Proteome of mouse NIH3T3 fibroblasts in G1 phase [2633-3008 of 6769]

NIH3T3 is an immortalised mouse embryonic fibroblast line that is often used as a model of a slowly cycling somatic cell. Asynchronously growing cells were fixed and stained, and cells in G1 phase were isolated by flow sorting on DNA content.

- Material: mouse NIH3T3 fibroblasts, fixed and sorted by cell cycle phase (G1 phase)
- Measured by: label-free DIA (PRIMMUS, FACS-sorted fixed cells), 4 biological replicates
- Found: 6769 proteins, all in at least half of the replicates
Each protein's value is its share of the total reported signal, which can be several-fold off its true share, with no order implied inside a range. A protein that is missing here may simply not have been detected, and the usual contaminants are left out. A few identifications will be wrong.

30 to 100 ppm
- Abcb10 – ATP-binding cassette sub-family B member 10, mitochondrial
- Abcb1b – ATP-dependent translocase ABCB1
- Abcd3 – ATP-binding cassette sub-family D member 3
- Ablim1 – Actin-binding LIM protein 1
- Acad8 – Isobutyryl-CoA dehydrogenase, mitochondrial
- Acap2 – Arf-GAP with coiled-coil, ANK repeat and PH domain-containing protein 2
- Acbd6 – Acyl-CoA-binding domain-containing protein 6
- Add3 – Gamma-adducin
- Afg3l1 – Mitochondrial inner membrane m-AAA protease component AFG3L1
- Afg3l2 – Mitochondrial inner membrane m-AAA protease component AFG3L2
- Agfg1 – Arf-GAP domain and FG repeat-containing protein 1
- Ago2 – Protein argonaute-2
- Ahcyl2 – Putative adenosylhomocysteinase 3
- Ak4 – Adenylate kinase 4, mitochondrial
- Akap1 – A-kinase anchor protein 1, mitochondrial
- Aldh16a1 – Aldehyde dehydrogenase family 16 member A1
- Anapc2 – Anaphase-promoting complex subunit 2
- Aqp1 – Aquaporin-1
- Araf – Serine/threonine-protein kinase A-Raf
- Arb2a – Cotranscriptional regulator ARB2A
- Arfgap3 – ADP-ribosylation factor GTPase-activating protein 3
- Arhgap17 – Rho GTPase-activating protein 17
- Arhgap22 – Rho GTPase-activating protein 22
- Arid1a – AT-rich interactive domain-containing protein 1A
- Arl5a – ADP-ribosylation factor-like protein 5A
- Arl8a – ADP-ribosylation factor-like protein 8A
- Armc6 – Armadillo repeat-containing protein 6
- Arpc1a – Actin-related protein 2/3 complex subunit 1A
- Atf7ip – Activating transcription factor 7-interacting protein 1
- Atg3 – Ubiquitin-like-conjugating enzyme ATG3
- Atp13a1 – Endoplasmic reticulum transmembrane helix translocase
- Atrx – Transcriptional regulator ATRX
- Bacc1 – BPTF-associated chromatin complex component 1
- Bak1 – Bcl-2 homologous antagonist/killer
- Bbx – HMG box transcription factor BBX
- Bckdha – 2-oxoisovalerate dehydrogenase subunit alpha, mitochondrial
- Bloc1s3 – Biogenesis of lysosome-related organelles complex 1 subunit 3
- Cand2 – Cullin-associated NEDD8-dissociated protein 2
- Cbl – E3 ubiquitin-protein ligase CBL
- Cc2d1a – Coiled-coil and C2 domain-containing protein 1A
- Ccdc93 – Coiled-coil domain-containing protein 93
- Ccn1 – CCN family member 1
- Cd2bp2 – CD2 antigen cytoplasmic tail-binding protein 2
- Cd99 – CD99 antigen
- Cdk6 – Cyclin-dependent kinase 6
- Cds2 – Phosphatidate cytidylyltransferase 2
- Cfap20 – Cilia- and flagella-associated protein 20
- Chaf1a – Chromatin assembly factor 1 subunit A
- Chmp2b – Charged multivesicular body protein 2b
- Chst14 – Carbohydrate sulfotransferase 14
- Chtf18 – Chromosome transmission fidelity protein 18 homolog
- Ciapin1 – Anamorsin
- Cks1b – Cyclin-dependent kinases regulatory subunit 1
- Cks2 – Cyclin-dependent kinases regulatory subunit 2
- Clcn5 – H(+)/Cl(-) exchange transporter 5
- Clp1 – Polyribonucleotide 5'-hydroxyl-kinase Clp1
- Clpb – Mitochondrial disaggregase
- Cmc2 – COX assembly mitochondrial protein 2 homolog
- Cog4 – Conserved oligomeric Golgi complex subunit 4
- Cog5 – Conserved oligomeric Golgi complex subunit 5
- Commd5 – COMM domain-containing protein 5
- Crbn – Protein cereblon
- Ctdp1 – RNA polymerase II subunit A C-terminal domain phosphatase
- Ctsl – Procathepsin L
- Cux1 – Homeobox protein cut-like 1
- Czib – CXXC motif containing zinc binding protein
- Dbt – Lipoamide acyltransferase component of branched-chain alpha-keto acid dehydrogenase complex, mitochondrial
- Dcaf13 – DDB1- and CUL4-associated factor 13
- Dcaf7 – DDB1- and CUL4-associated factor 7
- Dclk1 – Serine/threonine-protein kinase DCLK1
- Ddi2 – Protein DDI1 homolog 2
- Ddx3y – ATP-dependent RNA helicase DDX3Y
- Ddx52 – Probable ATP-dependent RNA helicase DDX52
- Derl2 – Derlin-2
- Desi1 – Desumoylating isopeptidase 1
- Dhcr24 – Delta(24)-sterol reductase
- Dhrs7b – Dehydrogenase/reductase SDR family member 7B
- Dhx29 – ATP-dependent RNA helicase DHX29
- Dnaaf5 – Dynein axonemal assembly factor 5
- Dnajc1 – DnaJ homolog subfamily C member 1
- Dpy19l1 – Protein C-mannosyl-transferase DPY19L1
- Dsp – Desmoplakin
- Dtnb – Dystrobrevin beta
- Dysf – Dysferlin
- Efemp1 – EGF-containing fibulin-like extracellular matrix protein 1
- Eif2ak2 – Interferon-induced, double-stranded RNA-activated protein kinase
- Eif4e2 – Eukaryotic translation initiation factor 4E type 2
- Eif4enif1 – Eukaryotic translation initiation factor 4E transporter
- Eipr1 – EARP and GARP complex-interacting protein 1
- Elac2 – Zinc phosphodiesterase ELAC protein 2
- Elmo1 – Engulfment and cell motility protein 1
- Elp2 – Elongator complex protein 2
- Emc3 – ER membrane protein complex subunit 3
- Emc4 – ER membrane protein complex subunit 4
- Emc8 – ER membrane protein complex subunit 8
- Ensa – Alpha-endosulfine
- Epn1 – Epsin-1
- Exosc10 – Exosome complex component 10
- Exosc3 – Exosome complex component RRP40
- Extl2 – Exostosin-like 2
- Fah – Fumarylacetoacetase
- Fbln2 – Fibulin-2
- Fdxr – NADPH:adrenodoxin oxidoreductase, mitochondrial
- Fez2 – Fasciculation and elongation protein zeta-2
- Fkbp15 – FK506-binding protein 15
- Fkbp8 – Peptidyl-prolyl cis-trans isomerase FKBP8
- Fnbp1 – Formin-binding protein 1
- Foxk1 – Forkhead box protein K1
- Foxr1 – Forkhead box protein R1
- Fto – Alpha-ketoglutarate-dependent dioxygenase FTO
- Fyn – Tyrosine-protein kinase Fyn
- Fzd7 – Frizzled-7
- Gas2 – Growth arrest-specific protein 2
- Gatd3 – Glutamine amidotransferase-like class 1 domain-containing protein 3, mitochondrial
- Gba1 – Lysosomal acid glucosylceramidase
- Ghitm – Growth hormone-inducible transmembrane protein
- Gid8 – Glucose-induced degradation protein 8 homolog
- Gna13 – Guanine nucleotide-binding protein subunit alpha-13
- Gng2 – Guanine nucleotide-binding protein G(I)/G(S)/G(O) subunit gamma-2
- Golga2 – Golgin subfamily A member 2
- Golga5 – Golgin subfamily A member 5
- Gosr2 – Golgi SNAP receptor complex member 2
- Gpaa1 – GPI-anchor transamidase component GPAA1
- Gpkow – G-patch domain and KOW motifs-containing protein
- Gpx7 – Glutathione peroxidase 7
- Grhpr – Glyoxylate reductase/hydroxypyruvate reductase
- Grwd1 – Glutamate-rich WD repeat-containing protein 1
- Gss – Glutathione synthetase
- Gstz1 – Maleylacetoacetate isomerase
- Guk1 – Guanylate kinase
- Gys1 – Glycogen [starch] synthase, muscle
- H6pd – GDH/6PGL endoplasmic bifunctional protein
- Hirip3 – HIRA-interacting protein 3
- Hmg20a – High mobility group protein 20A
- Hmgcl – Hydroxymethylglutaryl-CoA lyase, mitochondrial
- Homer3 – Homer protein homolog 3
- Hpf1 – Histone PARylation factor 1
- Hs1bp3 – HCLS1-binding protein 3
- Hsd17b11 – Estradiol 17-beta-dehydrogenase 11
- Hspa1b/Hspa1a – Heat shock 70 kDa protein 1B
- Ifrd1 – Interferon-related developmental regulator 1
- Ilkap – Integrin-linked kinase-associated serine/threonine phosphatase 2C
- Inppl1 – Phosphatidylinositol 3,4,5-trisphosphate 5-phosphatase 2
- Ints10 – Integrator complex subunit 10
- Ipo11 – Importin-11
- Irf2bp2 – Interferon regulatory factor 2-binding protein 2
- Isoc1 – Isochorismatase domain-containing protein 1
- Itpr3 – Inositol 1,4,5-trisphosphate-gated calcium channel ITPR3
- Itsn1 – Intersectin-1
- Kctd10 – BTB/POZ domain-containing adapter for CUL3-mediated RhoA degradation protein 3
- Kif15 – Kinesin-like protein KIF15
- Kti12 – Protein KTI12 homolog
- Lancl2 – LanC-like protein 2
- Lancl3 – LanC-like protein 3
- Ldah – Lipid droplet-associated hydrolase
- Lemd2 – LEM domain-containing protein 2
- Lgals9 – Galectin-9
- Lig3 – DNA ligase 3
- Lipa – Lysosomal acid lipase/cholesteryl ester hydrolase
- Lrch3 – DISP complex protein LRCH3
- Lsm14b – Protein LSM14 homolog B
- Ltv1 – Protein LTV1 homolog
- Lyrm4 – LYR motif-containing protein 4
- Mad1l1 – Mitotic spindle assembly checkpoint protein MAD1
- Mad2l1bp – MAD2L1-binding protein
- Man2b2 – Epididymis-specific alpha-mannosidase
- Map4k5 – Mitogen-activated protein kinase kinase kinase kinase 5
- Mapk9 – Mitogen-activated protein kinase 9
- Mapkapk2 – MAP kinase-activated protein kinase 2
- Marcksl1 – MARCKS-related protein
- Mcl1 – Induced myeloid leukemia cell differentiation protein Mcl-1 homolog
- Mecp2 – Methyl-CpG-binding protein 2
- Med15 – Mediator of RNA polymerase II transcription subunit 15
- Med17 – Mediator of RNA polymerase II transcription subunit 17
- Mettl1 – tRNA (guanine-N(7)-)-methyltransferase
- Micos13 – MICOS complex subunit MIC13
- Mien1 – Migration and invasion enhancer 1
- Morf4l1 – Mortality factor 4-like protein 1
- Mpc1 – Mitochondrial pyruvate carrier 1
- Mrpl18 – Large ribosomal subunit protein uL18m
- Mrpl19 – Large ribosomal subunit protein bL19m
- Mrpl23 – Large ribosomal subunit protein uL23m
- Mrpl27 – Large ribosomal subunit protein bL27m
- Mrpl43 – Large ribosomal subunit protein mL43
- Mrpl47 – Large ribosomal subunit protein uL29m
- Mrps11 – Small ribosomal subunit protein uS11m
- Mrps21 – Small ribosomal subunit protein bS21m
- Mrps31 – Small ribosomal subunit protein mS31
- Msi2 – RNA-binding protein Musashi homolog 2
- Msmo1 – Methylsterol monooxygenase 1
- Mtmr2 – Phosphatidylinositol-3,5-bisphosphate 3-phosphatase MTMR2
- Mtx2 – Metaxin-2
- Mxra8 – Matrix remodeling-associated protein 8
- Myo1g – Unconventional myosin-Ig
- Naa20 – N-alpha-acetyltransferase 20
- Naxd – ATP-dependent (S)-NAD(P)H-hydrate dehydratase
- Ncoa4 – Nuclear receptor coactivator 4
- Ndc80 – Kinetochore protein NDC80 homolog
- Ndufa6 – NADH dehydrogenase [ubiquinone] 1 alpha subcomplex subunit 6
- Nelfe – Negative elongation factor E
- Noc3l – Nucleolar complex protein 3 homolog
- Nol12 – Nucleolar protein 12
- Nol7 – U3 small nucleolar RNA-associated protein NOL7
- Nom1 – Nucleolar MIF4G domain-containing protein 1
- Notch2 – Neurogenic locus notch homolog protein 2
- Nqo2 – Ribosyldihydronicotinamide dehydrogenase [quinone]
- Nsmce2 – E3 SUMO-protein ligase NSE2
- Nudt9 – ADP-ribose pyrophosphatase, mitochondrial
- Nup43 – Nucleoporin Nup43
- Nup58 – Nucleoporin p58/p45
- Os9 – Protein OS-9
- Osbpl9 – Oxysterol-binding protein-related protein 9
- Osgep – tRNA N6-adenosine threonylcarbamoyltransferase
- Otud4 – OTU domain-containing protein 4
- P3h4 – Endoplasmic reticulum protein SC65
- Pacs1 – Phosphofurin acidic cluster sorting protein 1
- Paf1 – RNA polymerase II-associated factor 1 homolog
- Palm – Paralemmin-1
- Parp10 – Protein mono-ADP-ribosyltransferase PARP10
- Pcbp3 – Poly(rC)-binding protein 3
- Pcyox1l – Prenylcysteine oxidase 1-like
- Pdcd2 – Programmed cell death protein 2
- Pdgfrb – Platelet-derived growth factor receptor beta
- Pdxp – Chronophin
- Pelo – Protein pelota homolog
- Pepd – Xaa-Pro dipeptidase
- Phpt1 – 14 kDa phosphohistidine phosphatase
- Pigs – GPI-anchor transamidase component PIGS
- Pigt – GPI-anchor transamidase component PIGT
- Pik3c3 – Phosphatidylinositol 3-kinase catalytic subunit type 3
- Pin4 – Peptidyl-prolyl cis-trans isomerase NIMA-interacting 4
- Plekhg2 – Pleckstrin homology domain-containing family G member 2
- Plpbp – Pyridoxal phosphate homeostasis protein
- Pml – Protein PML
- Pnkp – Bifunctional polynucleotide phosphatase/kinase
- Pogz – Pogo transposable element with ZNF domain
- Pold1 – DNA polymerase delta catalytic subunit
- Polr1d – DNA-directed RNA polymerases I and III subunit RPAC2
- Polr2h – DNA-directed RNA polymerases I, II, and III subunit RPABC3
- Ppox – Protoporphyrinogen oxidase
- Ppp1r10 – Serine/threonine-protein phosphatase 1 regulatory subunit 10
- Ppp2r5e – Serine/threonine-protein phosphatase 2A 56 kDa regulatory subunit epsilon isoform
- Ppp3r1 – Calcineurin subunit B type 1
- Ppp4r2 – Serine/threonine-protein phosphatase 4 regulatory subunit 2
- Ppp4r3a – Serine/threonine-protein phosphatase 4 regulatory subunit 3A
- Ppwd1 – Peptidylprolyl isomerase domain and WD repeat-containing protein 1
- Prim1 – DNA primase small subunit
- Prim2 – DNA primase large subunit
- Prkaca – cAMP-dependent protein kinase catalytic subunit alpha
- Prkag1 – 5'-AMP-activated protein kinase subunit gamma-1
- Prkcb – Protein kinase C beta type
- Psmb10 – Proteasome subunit beta type-10
- Psmd10 – 26S proteasome non-ATPase regulatory subunit 10
- Ptbp3 – Polypyrimidine tract-binding protein 3
- Ptma – Prothymosin alpha
- Ptrhd1 – Putative peptidyl-tRNA hydrolase PTRHD1
- Pus1 – Pseudouridylate synthase 1 homolog
- Pwp1 – Periodic tryptophan protein 1 homolog
- Pxk – PX domain-containing protein kinase-like protein
- Rab19 – Ras-related protein Rab-19
- Rab32 – Ras-related protein Rab-32
- Rab9a – Ras-related protein Rab-9A
- Rad18 – E3 ubiquitin-protein ligase RAD18
- Rae1 – mRNA export factor
- Ranbp9 – Ran-binding protein 9
- Rap2b – Ras-related protein Rap-2b
- Rbm19 – Probable RNA-binding protein 19
- Rbm4 – RNA-binding protein 4
- Rbm7 – RNA-binding protein 7
- Rc3h2 – Roquin-2
- Rcl1 – RNA 3'-terminal phosphate cyclase-like protein
- Rexo4 – RNA exonuclease 4
- Rhog – Rho-related GTP-binding protein RhoG
- Rhot2 – Mitochondrial Rho GTPase 2
- Rnaseh2a – Ribonuclease H2 subunit A
- Rnaseh2b – Ribonuclease H2 subunit B
- Rnaset2a/Rnaset2b – Ribonuclease T2-A
- Rnf40 – E3 ubiquitin-protein ligase BRE1B
- Rras – Ras-related protein R-Ras
- Rrp1b – Ribosomal RNA processing protein 1 homolog B
- Rufy1 – RUN and FYVE domain-containing protein 1
- Runx2 – Runt-related transcription factor 2
- Sall4 – Sal-like protein 4
- Samtor – S-adenosylmethionine sensor upstream of mTORC1
- Sbf1 – Myotubularin-related protein 5
- Scarb1 – Scavenger receptor class B member 1
- Sdad1 – Protein SDA1 homolog
- Sdcbp – Syntenin-1
- Sel1l – Protein sel-1 homolog 1
- Selenoh – Selenoprotein H
- Septin8 – Septin-8
- Shoc2 – Leucine-rich repeat protein SHOC-2
- Sil1 – Nucleotide exchange factor SIL1
- Sin3a – Paired amphipathic helix protein Sin3a
- Slain2 – SLAIN motif-containing protein 2
- Slc12a4 – Solute carrier family 12 member 4
- Slc25a17 – Peroxisomal membrane protein PMP34
- Slc38a2 – Sodium-coupled neutral amino acid symporter 2
- Smap2 – Stromal membrane-associated protein 2
- Smarcd2 – SWI/SNF-related matrix-associated actin-dependent regulator of chromatin subfamily D member 2
- Smn1 – Survival motor neuron protein
- Smyd5 – Protein-lysine N-trimethyltransferase SMYD5
- Snapin – SNARE-associated protein Snapin
- Srbd1 – S1 RNA-binding domain-containing protein 1
- Srsf4 – Serine/arginine-rich splicing factor 4
- Srxn1 – Sulfiredoxin-1
- Ssu72 – RNA polymerase II subunit A C-terminal domain phosphatase SSU72
- Stam – Signal transducing adapter molecule 1
- Stat1 – Signal transducer and activator of transcription 1
- Steap2 – Metalloreductase STEAP2
- Stk35 – Serine/threonine-protein kinase 35
- Sumf1 – Formylglycine-generating enzyme
- Sumf2 – Inactive C-alpha-formylglycine-generating enzyme 2
- Syap1 – Synapse-associated protein 1
- Tacc3 – Transforming acidic coiled-coil-containing protein 3
- Tamm41 – Phosphatidate cytidylyltransferase, mitochondrial
- Tax1bp3 – Tax1-binding protein 3
- Tbrg4 – FAST kinase domain-containing protein 4
- Tgm2 – Protein-glutamine gamma-glutamyltransferase 2
- Thoc7 – THO complex subunit 7 homolog
- Timm8a1 – Mitochondrial import inner membrane translocase subunit Tim8 A
- Tkfc – Triokinase/FMN cyclase
- Tma16 – Translation machinery-associated protein 16
- Tma7 – Translation machinery-associated protein 7
- Tmem106b – Transmembrane protein 106B
- Tmem115 – Transmembrane protein 115
- Tmem165 – Putative divalent cation/proton antiporter TMEM165
- Tmem87a – Transmembrane protein 87A
- Tom1 – Target of Myb1 membrane trafficking protein
- Tor1b – Torsin-1B
- Trio – Triple functional domain protein
- Trip13 – Pachytene checkpoint protein 2 homolog
- Trmt1 – tRNA (guanine(26)-N(2))-dimethyltransferase
- Trmt10c – tRNA methyltransferase 10 homolog C
- Trmt2a – tRNA (uracil-5-)-methyltransferase homolog A
- Tsfm – Elongation factor Ts, mitochondrial
- Tsnax – Translin-associated protein X
- Tubgcp2 – Gamma-tubulin complex component 2
- Twf2 – Twinfilin-2
- Txn2 – Thioredoxin, mitochondrial
- Tyms – Thymidylate synthase
- Uap1 – UDP-N-acetylhexosamine pyrophosphorylase
- Uba6 – Ubiquitin-like modifier-activating enzyme 6
- Ube2o – (E3-independent) E2 ubiquitin-conjugating enzyme UBE2O
- Ube2q1 – Ubiquitin-conjugating enzyme E2 Q1
- Ubl7 – Ubiquitin-like protein 7
- Ubqln4 – Ubiquilin-4
- Ubxn4 – UBX domain-containing protein 4
- Ubxn7 – UBX domain-containing protein 7
- Ufl1 – E3 UFM1-protein ligase 1
- Unc119b – Protein unc-119 homolog B
- Utp14a – U3 small nucleolar RNA-associated protein 14 homolog A
- Utp20 – Small subunit processome component 20 homolog
- Vamp7 – Vesicle-associated membrane protein 7
- Vps18 – Vacuolar protein sorting-associated protein 18 homolog
- Vps35l – VPS35 endosomal protein-sorting factor-like
- Vps45 – Vacuolar protein sorting-associated protein 45
- Vps4a – Vacuolar protein sorting-associated protein 4A
- Vrk2 – Serine/threonine-protein kinase VRK2
- Washc5 – WASH complex subunit 5
- Wdr6 – tRNA (34-2'-O)-methyltransferase regulator WDR6
- Wdr70 – WD repeat-containing protein 70
- Wrnip1 – ATPase WRNIP1
- Xab2 – Pre-mRNA-splicing factor SYF1
- Xrn1 – 5'-3' exoribonuclease 1
- Yars2 – Tyrosine--tRNA ligase, mitochondrial
- Ylpm1 – YLP motif-containing protein 1
- Ythdf2 – YTH domain-containing family protein 2
- Zc3h14 – Zinc finger CCCH domain-containing protein 14
- Zc3h18 – Zinc finger CCCH domain-containing protein 18
- Zfp91 – E3 ubiquitin-protein ligase ZFP91
- Znf638 – Zinc finger protein 638
- Zng1 – Zinc-regulated GTPase metalloprotein activator 1
- Zswim8 – Zinc finger SWIM domain-containing protein 8
- Zw10 – Centromere/kinetochore protein zw10 homolog
- Zzef1 – Zinc finger ZZ-type and EF-hand domain-containing protein 1